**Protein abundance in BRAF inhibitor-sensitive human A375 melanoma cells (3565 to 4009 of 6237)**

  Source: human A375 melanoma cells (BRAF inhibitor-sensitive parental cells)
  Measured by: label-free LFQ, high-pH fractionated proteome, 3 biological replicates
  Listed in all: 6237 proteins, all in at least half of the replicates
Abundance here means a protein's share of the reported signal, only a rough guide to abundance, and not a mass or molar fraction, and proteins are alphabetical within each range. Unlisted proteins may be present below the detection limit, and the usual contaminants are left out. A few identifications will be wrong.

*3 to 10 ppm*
Alpha- and gamma-adaptin-binding protein p34 (AAGAB) [Q6PD74]; Acyl-CoA-binding domain-containing protein 6 (ACBD6) [Q9BR61]; Lysosomal acid phosphatase (ACP2) [P11117]; Malonate--CoA ligase ACSF3, mitochondrial (ACSF3) [Q4G176]; Adenosine deaminase (ADA) [P00813]; Disintegrin and metalloproteinase domain-containing protein 10 (ADAM10) [O14672]; Adhesion G-protein coupled receptor G1 (ADGRG1) [Q9Y653]; Afadin (AFDN) [P55196]; Protein argonaute-3 (AGO3) [Q9H9G7]; Agrin (AGRN) [O00468]; GTP:AMP phosphotransferase AK3, mitochondrial (AK3) [Q9UIJ7]; Proline-rich AKT1 substrate 1 (AKT1S1) [Q96B36]; UDP-N-acetylglucosamine transferase subunit ALG13 (ALG13) [Q9NP73]; Anaphase-promoting complex subunit 10 (ANAPC10) [Q9UM13]; Ankyrin repeat and LEM domain-containing protein 2 (ANKLE2) [Q86XL3]; AP-1 complex subunit sigma-1A (AP1S1) [P61966]; AP-1 complex subunit sigma-2 (AP1S2) [P56377]; DNA dC->dU-editing enzyme APOBEC-3C (APOBEC3C) [Q9NRW3]; Arf-GAP with Rho-GAP domain, ANK repeat and PH domain-containing protein 3 (ARAP3) [Q8WWN8]; ADP-ribosylation factor GTPase-activating protein 3 (ARFGAP3) [Q9NP61]; Arginine and glutamate-rich protein 1 (ARGLU1) [Q9NWB6]; AT-rich interactive domain-containing protein 4B (ARID4B) [Q4LE39]; Armadillo repeat-containing protein 8 (ARMC8) [Q8IUR7]; LisH domain-containing protein ARMC9 (ARMC9) [Q7Z3E5]; Armadillo-like helical domain-containing protein 3 (ARMH3) [Q5T2E6]; Activating signal cointegrator 1 complex subunit 1 (ASCC1) [Q8N9N2]; Ubiquitin-like protein ATG12 (ATG12) [O94817]; Autophagy-related protein 16-1 (ATG16L1) [Q676U5].
ATP synthase mitochondrial F1 complex assembly factor 1 (ATPAF1) [Q5TC12]; Ataxin-7-like protein 3B (ATXN7L3B) [Q96GX2]; Tyrosine-protein kinase receptor UFO (AXL) [P30530]; Beta-1,4-galactosyltransferase 1 (B4GALT1) [P15291]; BAR/IMD domain-containing adapter protein 2-like 2 (BAIAP2L2) [Q6UXY1]; B-cell CLL/lymphoma 9-like protein (BCL9L) [Q86UU0]; Bridging integrator 3 (BIN3) [Q9NQY0]; BRCA1-associated protein (BRAP) [Q7Z569]; Mitotic checkpoint serine/threonine-protein kinase BUB1 beta (BUB1B) [O60566]; Uncharacterized protein C1orf122 (C1orf122) [Q6ZSJ8]; Cation channel sperm-associated targeting subunit tau (C2CD6) [Q53TS8]; Caspase-4 (CASP4) [P49662]; Caspase-7 (CASP7) [P55210]; Coiled-coil domain-containing protein 93 (CCDC93) [Q567U6]; Cyclin-L1 (CCNL1) [Q9UK58]; T-cell surface protein tactile (CD96) [P40200]; Serine/threonine-protein kinase MRCK alpha (CDC42BPA) [Q5VT25]; Serine/threonine-protein kinase MRCK beta (CDC42BPB) [Q9Y5S2]; Cell division control protein 45 homolog (CDC45) [O75419]; Borealin (CDCA8) [Q53HL2]; Cyclin-dependent kinase 13 (CDK13) [Q14004]; Major centromere autoantigen B (CENPB) [P07199]; Centromere protein N (CENPN) [Q96H22]; Cilia- and flagella-associated protein 298 (CFAP298) [P57076]; Craniofacial development protein 1 (CFDP1) [Q9UEE9]; Chromodomain-helicase-DNA-binding protein 1-like (CHD1L) [Q86WJ1]; Carbohydrate sulfotransferase 14 (CHST14) [Q8NCH0]; Cytosolic iron-sulfur assembly component 3 (CIAO3) [Q9H6Q4].
Cip1-interacting zinc finger protein (CIZ1) [Q9ULV3]; Dual specificity protein kinase CLK3 (CLK3) [P49761]; Polyribonucleotide 5'-hydroxyl-kinase Clp1 (CLP1) [Q92989]; Putative lipid scramblase CLPTM1 (CLPTM1) [O96005]; Clathrin light chain B (CLTB) [P09497]; CCR4-NOT transcription complex subunit 11 (CNOT11) [Q9UKZ1]; CCR4-NOT transcription complex subunit 4 (CNOT4) [O95628]; CCR4-NOT transcription complex subunit 7 (CNOT7) [Q9UIV1]; Centlein (CNTLN) [Q9NXG0]; Conserved oligomeric Golgi complex subunit 3 (COG3) [Q96JB2]; COMM domain-containing protein 5 (COMMD5) [Q9GZQ3]; 2-methoxy-6-polyprenyl-1,4-benzoquinol methylase, mitochondrial (COQ5) [Q5HYK3]; Ubiquinone biosynthesis monooxygenase COQ6, mitochondrial (COQ6) [Q9Y2Z9]; Heme A synthase COX15 (COX15) [Q7KZN9]; Cleavage and polyadenylation specificity factor subunit 4 (CPSF4) [O95639]; Cysteine-rich PDZ-binding protein (CRIPT) [Q9P021]; Cytokine receptor-like factor 3 (CRLF3) [Q8IUI8]; CREB-regulated transcription coactivator 1 (CRTC1) [Q6UUV9]; Transcriptional repressor CTCF (CTCF) [P49711]; RNA polymerase II subunit A C-terminal domain phosphatase (CTDP1) [Q9Y5B0]; CTD small phosphatase-like protein 2 (CTDSPL2) [Q05D32]; Cathepsin Z (CTSZ) [Q9UBR2]; Copper homeostasis protein cutC homolog (CUTC) [Q9NTM9]; Homeobox protein cut-like 1 (CUX1) [P39880]; Uncharacterized protein CXorf38 (CXorf38) [Q8TB03]; DDB1- and CUL4-associated factor 16 (DCAF16) [Q9NXF7]; DDB1- and CUL4-associated factor 8 (DCAF8) [Q5TAQ9]; N(G),N(G)-dimethylarginine dimethylaminohydrolase 1 (DDAH1) [O94760].
DNA damage-binding protein 2 (DDB2) [Q92466]; ATP-dependent RNA helicase DDX55 (DDX55) [Q8NHQ9]; Disks large homolog 1 (DLG1) [Q12959]; DmX-like protein 2 (DMXL2) [Q8TDJ6]; Deoxyribonuclease-2-alpha (DNASE2) [O00115]; Dedicator of cytokinesis protein 4 (DOCK4) [Q8N1I0]; 2-(3-amino-3-carboxypropyl)histidine synthase subunit 2 (DPH2) [Q9BQC3]; Diphthine--ammonia ligase (DPH6) [Q7L8W6]; Dipeptidyl peptidase 2 (DPP7) [Q9UHL4]; RNA/RNP complex-1-interacting phosphatase (DUSP11) [O75319]; Cytoplasmic dynein 2 heavy chain 1 (DYNC2H1) [Q8NCM8]; Transcription factor E2F4 (E2F4) [Q16254]; Erythroid differentiation-related factor 1 (EDRF1) [Q3B7T1]; Histone-lysine N-methyltransferase EHMT1 (EHMT1) [Q9H9B1]; Endoplasmic reticulum membrane protein complex subunit 7 (EMC7) [Q9NPA0]; Structure-specific endonuclease subunit EME2 (EME2) [A4GXA9]; Echinoderm microtubule-associated protein-like 3 (EML3) [Q32P44]; ENSP00000309749_p.A108S; ENSP00000360540_p.T99A; ENSP00000457107_p.S457G; ENSP00000484551_p.V137M; EPM2A-interacting protein 1 (EPM2AIP1) [Q7L775]; General transcription and DNA repair factor IIH helicase subunit XPD (ERCC2) [P18074]; DNA repair endonuclease XPF (ERCC4) [Q92889]; Endoplasmic reticulum-Golgi intermediate compartment protein 2 (ERGIC2) [Q96RQ1]; 3'-5' exoribonuclease 1 (ERI1) [Q8IV48]; Erlin-1 (ERLIN1) [O75477]; Steroid hormone receptor ERR1 (ESRRA) [P11474].
Exocyst complex component 6 (EXOC6) [Q8TAG9]; Nuclease EXOG, mitochondrial (EXOG) [Q9Y2C4]; Exostosin-like 2 (EXTL2) [Q9UBQ6]; Oxaloacetate tautomerase FAHD2A, mitochondrial (FAHD2A/FAHD2B) [Q96GK7]; Serine protease FAM111B (FAM111B) [Q6SJ93]; FERM, ARHGEF and pleckstrin domain-containing protein 1 (FARP1) [Q9Y4F1]; FAST kinase domain-containing protein 5, mitochondrial (FASTKD5) [Q7L8L6]; F-box only protein 3 (FBXO3) [Q9UK99]; F-box only protein 30 (FBXO30) [Q8TB52]; NADPH:adrenodoxin oxidoreductase, mitochondrial (FDXR) [P22570]; Tyrosine-protein kinase Fer (FER) [P16591]; FHF complex subunit HOOK interacting protein 2A (FHIP2A) [Q5W0V3]; FLYWCH family member 2 (FLYWCH2) [Q96CP2]; Protein FMC1 homolog (FMC1/LUC7L2) [Q96HJ9]; Fibronectin (FN1) [P02751]; Folylpolyglutamate synthase, mitochondrial (FPGS) [Q05932]; Fibronectin type III and SPRY domain-containing protein 1 (FSD1) [Q9BTV5]; Guanidinoacetate N-methyltransferase (GAMT) [Q14353]; Glutamyl-tRNA(Gln) amidotransferase subunit C, mitochondrial (GATC) [O43716]; GRIP and coiled-coil domain-containing protein 1 (GCC1) [Q96CN9]; Gem-associated protein 6 (GEMIN6) [Q8WXD5]; Gem-associated protein 7 (GEMIN7) [Q9H840]; Growth hormone-inducible transmembrane protein (GHITM) [Q9H3K2]; DNA replication complex GINS protein PSF1 (GINS1) [Q14691]; mRNA export factor GLE1 (GLE1) [Q53GS7]; Glomulin (GLMN) [Q92990]; Glutaredoxin-1 (GLRX) [P35754]; Glutaredoxin-2, mitochondrial (GLRX2) [Q9NS18].
Glutaredoxin-related protein 5, mitochondrial (GLRX5) [Q86SX6]; Guanine nucleotide-binding protein subunit beta-like protein 1 (GNB1L) [Q9BYB4]; Guanine nucleotide-binding protein subunit beta-4 (GNB4) [Q9HAV0]; Guanine nucleotide-binding protein G(I)/G(S)/G(O) subunit gamma-5 (GNG5) [P63218]; G patch domain-containing protein 1 (GPATCH1) [Q9BRR8]; G-protein-signaling modulator 2 (GPSM2) [P81274]; Gasdermin-E (GSDME) [O60443]; Glutathione S-transferase theta-1 (GSTT1) [P30711]; Transcription initiation factor IIE subunit beta (GTF2E2) [P29084]; General transcription factor IIH subunit 2 (GTF2H2/GTF2H2C) [Q13888]; HAUS augmin-like complex subunit 1 (HAUS1) [Q96CS2]; HAUS augmin-like complex subunit 4 (HAUS4) [Q9H6D7]; HEAT repeat-containing protein 5B (HEATR5B) [Q9P2D3]; HEAT repeat-containing protein 6 (HEATR6) [Q6AI08]; Hypoxia-inducible factor 1-alpha inhibitor (HIF1AN) [Q9NWT6]; Huntingtin-interacting protein 1-related protein (HIP1R) [O75146]; HLA class II histocompatibility antigen, DP beta 1 chain (HLA-DPB1) [P04440]; Helicase-like transcription factor (HLTF) [Q14527]; Signal peptide peptidase (HM13) [Q8TCT9]; Abasic site processing protein HMCES (HMCES) [Q96FZ2]; Hydroxymethylglutaryl-CoA lyase, mitochondrial (HMGCL) [P35914]; Protein Hook homolog 3 (HOOK3) [Q86VS8]; DNA-binding protein inhibitor ID-1 (ID1) [P41134]; Immediate early response 3-interacting protein 1 (IER3IP1) [Q9Y5U9]; Gamma-interferon-inducible lysosomal thiol reductase (IFI30) [P13284]; Inhibitor of nuclear factor kappa-B kinase subunit beta (IKBKB) [O14920]; Integrator complex subunit 10 (INTS10) [Q9NVR2]; Inositol hexakisphosphate kinase 1 (IP6K1) [Q92551].
Intersectin-2 (ITSN2) [Q9NZM3]; Influenza virus NS1A-binding protein (IVNS1ABP) [Q9Y6Y0]; Transcription factor JunD (JUND) [P17535]; KN motif and ankyrin repeat domain-containing protein 1 (KANK1) [Q14678]; KN motif and ankyrin repeat domain-containing protein 2 (KANK2) [Q63ZY3]; Lysine-specific demethylase 5C (KDM5C) [P41229]; 3-ketodihydrosphingosine reductase (KDSR) [Q06136]; Uncharacterized protein KIAA1143 (KIAA1143) [Q96AT1]; Kinesin-like protein KIF21A (KIF21A) [Q7Z4S6]; Kinesin-like protein KIF23 (KIF23) [Q02241]; Kinesin-associated protein 3 (KIFAP3) [Q92845]; Kinesin-like protein KIFC1 (KIFC1) [Q9BW19]; Kinesin light chain 4 (KLC4) [Q9NSK0]; Histone-lysine N-methyltransferase 2D (KMT2D) [O14686]; DNA ligase 4 (LIG4) [P49917]; Leucine-rich repeat-containing protein 41 (LRRC41) [Q15345]; Leucine-rich repeat-containing protein 57 (LRRC57) [Q8N9N7]; Leucine-rich repeat flightless-interacting protein 2 (LRRFIP2) [Q9Y608]; E3 ubiquitin-protein ligase LRSAM1 (LRSAM1) [Q6UWE0]; Protein LSM14 homolog B (LSM14B) [Q9BX40]; Melanoma-associated antigen 6 (MAGEA6) [P43360]; Alpha-mannosidase 2 (MAN2A1) [Q16706]; Mitogen-activated protein kinase kinase kinase 7 (MAP3K7) [O43318]; Mitogen-activated protein kinase kinase kinase kinase 5 (MAP4K5) [Q9Y4K4]; MAP7 domain-containing protein 1 (MAP7D1) [Q3KQU3]; MAP kinase-activated protein kinase 5 (MAPKAPK5) [Q8IW41]; Protein max (MAX) [P61244]; Nucleotidyltransferase MB21D2 (MB21D2) [Q8IYB1].
Acyl-coenzyme A thioesterase MBLAC2 (MBLAC2) [Q68D91]; Muscleblind-like protein 2 (MBNL2) [Q5VZF2]; Malonyl-CoA-acyl carrier protein transacylase, mitochondrial (MCAT) [Q8IVS2]; Induced myeloid leukemia cell differentiation protein Mcl-1 (MCL1) [Q07820]; Germinal-center associated nuclear protein (MCM3AP) [O60318]; Male-enhanced antigen 1 (MEA1) [Q16626]; Mediator of RNA polymerase II transcription subunit 24 (MED24) [O75448]; Mediator of RNA polymerase II transcription subunit 4 (MED4) [Q9NPJ6]; Mediator of RNA polymerase II transcription subunit 9 (MED9) [Q9NWA0]; Homeobox protein MOX-2 (MEOX2) [P50222]; 12S rRNA N(4)-cytidine methyltransferase METTL15 (METTL15) [A6NJ78]; MAX gene-associated protein (MGA) [Q8IWI9]; Mitochondrial ribosome and complex I assembly factor AltMIEF1 (MIEF1) [L0R8F8]; E3 ubiquitin-protein ligase makorin-2 (MKRN2) [Q9H000]; Protein ENL (MLLT1) [Q03111]; Molybdopterin synthase catalytic subunit (MOCS2) [O96007]; MORC family CW-type zinc finger protein 3 (MORC3) [Q14149]; DNA-3-methyladenine glycosylase (MPG) [P29372]; MORF4 family-associated protein 1 (MRFAP1) [Q9Y605]; Large ribosomal subunit protein mL40 (MRPL40) [Q9NQ50]; Large ribosomal subunit protein mL48 (MRPL48) [Q96GC5]; Large ribosomal subunit protein mL52 (MRPL52) [Q86TS9]; Small ribosomal subunit protein uS10m (MRPS10) [P82664]; Small ribosomal subunit protein mS33 (MRPS33) [Q9Y291]; Ribosome-recycling factor, mitochondrial (MRRF) [Q96E11]; Mitochondrial peptide methionine sulfoxide reductase (MSRA) [Q9UJ68]; ATP synthase F(0) complex subunit 8 (MT-ATP8) [P03928]; Metastasis-associated protein MTA3 (MTA3) [Q9BTC8].
Protein LYRIC (MTDH) [Q86UE4]; Phosphatidylinositol-3,5-bisphosphate 3-phosphatase MTMR2 (MTMR2) [Q13614]; Myotubularin-related protein 9 (MTMR9) [Q96QG7]; Methionine synthase reductase (MTRR) [Q9UBK8]; Mitotic-spindle organizing protein 1 (MZT1) [Q08AG7]; Mitotic-spindle organizing protein 2B (MZT2B) [Q6NZ67]; NEDD4-binding protein 1 (N4BP1) [O75113]; N-alpha-acetyltransferase 20 (NAA20) [P61599]; Asparaginyl-tRNA synthetase (NARS2) [Q96I59]; Neuron navigator 1 (NAV1) [Q8NEY1]; NBAS subunit of NRZ tethering complex (NBAS) [A2RRP1]; Condensin-2 complex subunit D3 (NCAPD3) [P42695]; Nuclear receptor coactivator 6 (NCOA6) [Q14686]; Complex I intermediate-associated protein 30, mitochondrial (NDUFAF1) [Q9Y375]; NADH dehydrogenase [ubiquinone] 1 alpha subcomplex assembly factor 3 (NDUFAF3) [Q9BU61]; NADH dehydrogenase [ubiquinone] 1 beta subcomplex subunit 11, mitochondrial (NDUFB11) [Q9NX14]; NADH dehydrogenase [ubiquinone] 1 beta subcomplex subunit 6 (NDUFB6) [O95139]; NADH dehydrogenase [ubiquinone] iron-sulfur protein 6, mitochondrial (NDUFS6) [O75380]; NADH dehydrogenase [ubiquinone] flavoprotein 3, mitochondrial (NDUFV3) [P56181]; Ribosome quality control complex subunit NEMF (NEMF) [O60524]; Nuclear factor 1 C-type (NFIC) [P08651]; Nuclear factor related to kappa-B-binding protein (NFRKB) [Q6P4R8]; NHS-like protein 1 (NHSL1) [Q5SYE7]; Normal mucosa of esophagus-specific gene 1 protein (NMES1) [Q9C002]; Nucleolar protein 3 (NOL3) [O60936]; Nucleolar protein 8 (NOL8) [Q76FK4]; Neuroplastin (NPTN) [Q9Y639]; Glucocorticoid receptor (NR3C1) [P04150].
Nuclear respiratory factor 1 (NRF1) [Q16656]; tRNA (cytosine(72)-C(5))-methyltransferase NSUN6 (NSUN6) [Q8TEA1]; N-terminal Xaa-Pro-Lys N-methyltransferase 1 (NTMT1) [Q9BV86]; Nucleobindin-2 (NUCB2) [P80303]; U8 snoRNA-decapping enzyme (NUDT16) [Q96DE0]; Tudor-interacting repair regulator protein (NUDT16L1) [Q9BRJ7]; Origin recognition complex subunit 4 (ORC4) [O43929]; OTU domain-containing protein 5 (OTUD5) [Q96G74]; Serine/threonine-protein kinase PAK 1 (PAK1) [Q13153]; Protein mono-ADP-ribosyltransferase PARP14 (PARP14) [Q460N5]; Propionyl-CoA carboxylase alpha chain, mitochondrial (PCCA) [P05165]; mRNA (2'-O-methyladenosine-N(6)-)-methyltransferase (PCIF1) [Q9H4Z3]; p53 and DNA damage-regulated protein 1 (PDRG1) [Q9NUG6]; Chronophin (PDXP) [Q96GD0]; Peroxisomal membrane protein PEX14 (PEX14) [O75381]; 6-phosphofructo-2-kinase/fructose-2,6-bisphosphatase 4 (PFKFB4) [Q16877]; Geranylgeranyl transferase type-1 subunit beta (PGGT1B) [P53609]; Phosphatase and actin regulator 4 (PHACTR4) [Q8IZ21]; PHD finger protein 14 (PHF14) [O94880]; Histone lysine demethylase PHF8 (PHF8) [Q9UPP1]; PH-interacting protein (PHIP) [Q8WWQ0]; Phosphatidylinositol 4-phosphate 5-kinase type-1 alpha (PIP5K1A) [Q99755]; Urokinase plasminogen activator surface receptor (PLAUR) [Q03405]; Putative phospholipase B-like 2 (PLBD2) [Q8NHP8]; Xaa-Arg dipeptidase (PM20D2) [Q8IYS1]; Mismatch repair endonuclease PMS2 (PMS2) [P54278]; Patatin-like phospholipase domain-containing protein 6 (PNPLA6) [Q8IY17]; DNA-directed RNA polymerase I subunit RPA43 (POLR1F) [Q3B726].
DNA-directed RNA polymerase, mitochondrial (POLRMT) [O00411]; Protein O-linked-mannose beta-1,2-N-acetylglucosaminyltransferase 1 (POMGNT1) [Q8WZA1]; Periphilin-1 (PPHLN1) [Q8NEY8]; RING-type E3 ubiquitin-protein ligase PPIL2 (PPIL2) [Q13356]; Serine/threonine-protein phosphatase 2A 56 kDa regulatory subunit alpha isoform (PPP2R5A) [Q15172]; Serine/threonine-protein phosphatase 6 regulatory subunit 1 (PPP6R1) [Q9UPN7]; Protein kinase C alpha type (PRKCA) [P17252]; Protein kinase C iota type (PRKCI) [P41743]; Proteasome subunit beta type-10 (PSMB10) [P40306]; Protein prenyltransferase alpha subunit repeat-containing protein 1 (PTAR1) [Q7Z6K3]; Tyrosine-protein phosphatase non-receptor type 9 (PTPN9) [P43378]; Poliovirus receptor (PVR) [P15151]; Glutamine and serine-rich protein 1 (QSER1) [Q2KHR3]; Ras-related protein Rab-5B (RAB5B) [P61020]; Rab GTPase-binding effector protein 2 (RABEP2) [Q9H5N1]; Rab5 GDP/GTP exchange factor (RABGEF1) [Q9UJ41]; Rab-like protein 3 (RABL3) [Q5HYI8]; Rap guanine nucleotide exchange factor 6 (RAPGEF6) [Q8TEU7]; Ras association domain-containing protein 8 (RASSF8) [Q8NHQ8]; Retinoblastoma-associated protein (RB1) [P06400]; RNA-binding protein 33 (RBM33) [Q96EV2]; RNA-binding protein 34 (RBM34) [P42696]; E3 ubiquitin-protein ligase RBX1 (RBX1) [P62877]; RCC1-like G exchanging factor-like protein (RCC1L) [Q96I51]; RAB11-binding protein RELCH (RELCH) [Q9P260]; RalBP1-associated Eps domain-containing protein 1 (REPS1) [Q96D71]; All-trans-retinol 13,14-reductase (RETSAT) [Q6NUM9]; Regulator of G-protein signaling 10 (RGS10) [O43665].
Rho-related GTP-binding protein RhoC (RHOC) [P08134]; Rhophilin-2 (RHPN2) [Q8IUC4]; Rapamycin-insensitive companion of mTOR (RICTOR) [Q6R327]; Telomere-associated protein RIF1 (RIF1) [Q5UIP0]; E3 ubiquitin-protein ligase RING1 (RING1) [Q06587]; Serine/threonine-protein kinase RIO3 (RIOK3) [O14730]; Receptor-interacting serine/threonine-protein kinase 1 (RIPK1) [Q13546]; Receptor-interacting serine/threonine-protein kinase 2 (RIPK2) [O43353]; Rho family-interacting cell polarization regulator 1 (RIPOR1) [Q6ZS17]; Regulator of MON1-CCZ1 complex (RMC1) [Q96DM3]; E3 ubiquitin-protein transferase RMND5A (RMND5A) [Q9H871]; Ribonuclease H2 subunit B (RNASEH2B) [Q5TBB1]; Ribonuclease H2 subunit C (RNASEH2C) [Q8TDP1]; Protein XRP2 (RP2) [O75695]; Ribosomal protein eL22-like (RPL22L1) [Q6P5R6]; Regulatory-associated protein of mTOR (RPTOR) [Q8N122]; Ribosomal RNA-processing protein 8 (RRP8) [O43159]; Probable ribosome biogenesis protein RLP24 (RSL24D1) [Q9UHA3]; Protein Smaug homolog 2 (SAMD4B) [Q5PRF9]; Histone deacetylase complex subunit SAP30 (SAP30) [O75446]; Sex comb on midleg-like protein 2 (SCML2) [Q9UQR0]; Syndecan-1 (SDC1) [P18827]; Semaphorin-3C (SEMA3C) [Q99985]; Selenide, water dikinase 2 (SEPHS2) [Q99611]; Histone-lysine N-methyltransferase SETD7 (SETD7) [Q8WTS6]; Histone-lysine N-methyltransferase SETDB1 (SETDB1) [Q15047]; SAGA-associated factor 29 (SGF29) [Q96ES7]; SH3 and PX domain-containing protein 2A (SH3PXD2A) [Q5TCZ1].
Sedoheptulokinase (SHPK) [Q9UHJ6]; Protein Shroom2 (SHROOM2) [Q13796]; NAD-dependent protein deacetylase sirtuin-1 (SIRT1) [Q96EB6]; NAD-dependent protein deacylase sirtuin-6 (SIRT6) [Q8N6T7]; S-phase kinase-associated protein 2 (SKP2) [Q13309]; Solute carrier family 12 member 7 (SLC12A7) [Q9Y666]; Solute carrier family 25 member 32 (SLC25A32) [Q9H2D1]; SLC35A4 upstream open reading frame protein (SLC35A4) [L0R6Q1]; Metal cation symporter ZIP14 (SLC39A14) [Q15043]; Sodium bicarbonate cotransporter 3 (SLC4A7) [Q9Y6M7]; Schlafen family member 5 (SLFN5) [Q08AF3]; Mothers against decapentaplegic homolog 2 (SMAD2) [Q15796]; Small acidic protein (SMAP) [O00193]; SWI/SNF-related matrix-associated actin-dependent regulator of chromatin subfamily A member 1 (SMARCA1) [P28370]; Nonsense-mediated mRNA decay factor SMG5 (SMG5) [Q9UPR3]; Nonsense-mediated mRNA decay factor SMG7 (SMG7) [Q92540]; Synaptosomal-associated protein 29 (SNAP29) [O95721]; Beta-1-syntrophin (SNTB1) [Q13884]; Snurportin-1 (SNUPN) [O95149]; Sorting nexin-17 (SNX17) [Q15036]; Sorting nexin-18 (SNX18) [Q96RF0]; Sperm-associated antigen 5 (SPAG5) [Q96R06]; SPRY domain-containing protein 4 (SPRYD4) [Q8WW59]; SPRY domain-containing protein 7 (SPRYD7) [Q5W111]; Serine palmitoyltransferase 2 (SPTLC2) [O15270]; SRSF protein kinase 2 (SRPK2) [P78362]; Protein SSX2 (SSX2) [Q16385]; Serine/threonine-protein kinase 11-interacting protein (STK11IP) [Q8N1F8].
Serine/threonine-protein kinase 17A (STK17A) [Q9UEE5]; Spermatid perinuclear RNA-binding protein (STRBP) [Q96SI9]; Dolichyl-diphosphooligosaccharide--protein glycosyltransferase subunit STT3B (STT3B) [Q8TCJ2]; Surfeit locus protein 6 (SURF6) [O75683]; SUZ RNA-binding domain-containing (SZRD1) [Q7Z422]; Transcription initiation factor TFIID subunit 2 (TAF2) [Q6P1X5]; Transcription initiation factor TFIID subunit 4 (TAF4) [O00268]; Transcription initiation factor TFIID subunit 5 (TAF5) [Q15542]; Phosphatidate cytidylyltransferase, mitochondrial (TAMM41) [Q96BW9]; tRNA (guanosine(18)-2'-O)-methyltransferase TARBP1 (TARBP1) [Q13395]; TBC1 domain family member 24 (TBC1D24) [Q9ULP9]; TBC1 domain family member 9B (TBC1D9B) [Q66K14]; F-box-like/WD repeat-containing protein TBL1X (TBL1X) [O60907]; Trans-Golgi network integral membrane protein 2 (TGOLN2) [O43493]; THO complex subunit 7 (THOC7) [Q6I9Y2]; Mitochondrial import inner membrane translocase subunit Tim17-A (TIMM17A) [Q99595]; Mitochondrial import inner membrane translocase subunit Tim23 (TIMM23/TIMM23B) [O14925]; Complex I assembly factor TIMMDC1, mitochondrial (TIMMDC1) [Q9NPL8]; Metalloproteinase inhibitor 1 (TIMP1) [P01033]; Serine/threonine-protein kinase tousled-like 2 (TLK2) [Q86UE8]; Transmembrane 9 superfamily member 1 (TM9SF1) [O15321]; Translation machinery-associated protein 7B (TMA7B/TMA7) [A0A024R1R8]; Transmembrane protein 205 (TMEM205) [Q6UW68]; Transmembrane protein 214 (TMEM214) [Q6NUQ4]; Transmembrane protein 256 (TMEM256) [Q8N2U0]; TOM1-like protein 2 (TOM1L2) [Q6ZVM7]; Mitochondrial import receptor subunit TOM6 homolog (TOMM6) [Q96B49]; DNA topoisomerase 2-binding protein 1 (TOPBP1) [Q92547].
Apoptosis-stimulating of p53 protein 2 (TP53BP2) [Q13625]; TNF receptor-associated factor 2 (TRAF2) [Q12933]; Trafficking protein particle complex subunit 1 (TRAPPC1) [Q9Y5R8]; Tripartite motif-containing protein 16 (TRIM16) [O95361]; Thyroid receptor-interacting protein 11 (TRIP11) [Q15643]; Transient receptor potential cation channel subfamily V member 2 (TRPV2) [Q9Y5S1]; Tuberin (TSC2) [P49815]; TSC22 domain family protein 1 (TSC22D1) [Q15714]; Translocator protein (TSPO) [P30536]; Testis-specific Y-encoded-like protein 1 (TSPYL1) [Q9H0U9]; U5 small nuclear ribonucleoprotein TSSC4 (TSSC4) [Q9Y5U2]; Titin (TTN) [Q8WZ42]; Ubiquitin-associated domain-containing protein 1 (UBAC1) [Q9BSL1]; Putative E3 ubiquitin-protein ligase UBR7 (UBR7) [Q8N806]; UDP-glucose:glycoprotein glucosyltransferase 2 (UGGT2) [Q9NYU1]; Regulator of nonsense transcripts 2 (UPF2) [Q9HAU5]; Uridine phosphorylase 1 (UPP1) [Q16831]; Ubiquinol-cytochrome c reductase complex assembly factor 1 (UQCC1) [Q9NVA1]; Cytochrome b-c1 complex subunit 9 (UQCR10) [Q9UDW1]; Up-regulator of cell proliferation (URGCP) [Q8TCY9]; Ubiquitin carboxyl-terminal hydrolase 1 (USP1) [O94782]; Ubiquitin carboxyl-terminal hydrolase 34 (USP34) [Q70CQ2]; Ubiquitin carboxyl-terminal hydrolase 48 (USP48) [Q86UV5]; Probable U3 small nucleolar RNA-associated protein 11 (UTP11) [Q9Y3A2]; Vesicle-associated membrane protein-associated protein B/C (VAPB) [O95292]; Vacuolar ATPase assembly integral membrane protein VMA21 (VMA21) [Q3ZAQ7]; Intermembrane lipid transfer protein VPS13A (VPS13A) [Q96RL7]; WASH complex subunit 3 (WASHC3) [Q9Y3C0].
WD repeat-containing protein 13 (WDR13) [Q9H1Z4]; tRNA (guanine-N(7)-)-methyltransferase non-catalytic subunit WDR4 (WDR4) [P57081]; WD repeat domain phosphoinositide-interacting protein 4 (WDR45) [Q9Y484]; Integrator complex assembly factor WDR73 (WDR73) [Q6P4I2]; WAS/WASL-interacting protein family member 1 (WIPF1) [O43516]; WD repeat domain phosphoinositide-interacting protein 2 (WIPI2) [Q9Y4P8]; Serine/threonine-protein kinase WNK4 (WNK4) [Q96J92]; Protein Wnt-5a (WNT5A) [P41221]; X antigen family member 1 (XAGE1A) [Q9HD64]; Protein YIF1B (YIF1B) [Q5BJH7]; Protein YIPF3 (YIPF3) [Q9GZM5]; Transcriptional repressor protein YY1 (YY1) [P25490]; E3 ubiquitin-protein ligase ZFP91 (ZFP91) [Q96JP5]; Zinc finger matrin-type protein 2 (ZMAT2) [Q96NC0]; Zinc finger MIZ domain-containing protein 1 (ZMIZ1) [Q9ULJ6]; Zinc finger MYM-type protein 2 (ZMYM2) [Q9UBW7]; Zinc finger MYM-type protein 3 (ZMYM3) [Q14202]; Zinc finger MYM-type protein 4 (ZMYM4) [Q5VZL5]; Zinc finger protein 148 (ZNF148) [Q9UQR1]; Zinc finger protein 384 (ZNF384) [Q8TF68]; Zinc finger protein 593 (ZNF593) [O00488]; Zinc finger protein 830 (ZNF830) [Q96NB3]; Box C/D snoRNA protein 1 (ZNHIT6) [Q9NWK9]; Zinc finger Ran-binding domain-containing protein 2 (ZRANB2) [O95218]; Protein zyg-11 homolog B (ZYG11B) [Q9C0D3].